**Tc00.1047053506213.40 – Leucine-rich repeat protein (LRRP), Trypanosoma cruzi**

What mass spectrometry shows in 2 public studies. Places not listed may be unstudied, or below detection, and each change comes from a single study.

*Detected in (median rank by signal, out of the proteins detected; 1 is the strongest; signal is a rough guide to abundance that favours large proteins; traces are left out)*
  epimastigotes — #3000 of 7500 (1 study)
  cultured cells — #2100 of 3200 (1 study)
  trypomastigotes — #2200 of 3400 (1 study)

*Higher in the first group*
  metacyclic trypomastigotes vs epimastigotes [Trypanosoma cruzi Sylvio X10 metacyclic trypomastigotes purified from culture vs Trypanosoma cruzi Sylvio X10 epimastigotes from axenic culture]: 12-fold (n=4)
  amastigotes vs epimastigotes [Trypanosoma cruzi Sylvio X10 amastigotes purified from infected H9-C2 cardiomyocyte cultures vs Trypanosoma cruzi Sylvio X10 epimastigotes from axenic culture]: 8.1-fold (n=4)
  cell-derived trypomastigotes vs epimastigotes [Trypanosoma cruzi Sylvio X10 cell culture-derived trypomastigotes from infected H9-C2 cardiomyocyte cultures vs Trypanosoma cruzi Sylvio X10 epimastigotes from axenic culture]: 14-fold (n=4)